# Large ribosomal subunit protein eL18 (RPL18) in Oryctolagus cuniculus

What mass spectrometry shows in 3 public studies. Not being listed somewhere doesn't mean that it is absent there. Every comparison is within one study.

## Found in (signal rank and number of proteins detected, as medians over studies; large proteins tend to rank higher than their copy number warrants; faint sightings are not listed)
  liver (Oryctolagus cuniculus with Rabbit haemorrhagic disease virus) — no. 50 of 1200 (1 study)
  liver — no. 77 of 1100 (1 study)
  heart left ventricle — no. 2200 of 4300 (1 study)

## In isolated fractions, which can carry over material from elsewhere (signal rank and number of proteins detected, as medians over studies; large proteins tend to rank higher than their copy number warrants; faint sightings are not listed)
  brain, extracellular vesicles — no. 470 of 1600 (1 study)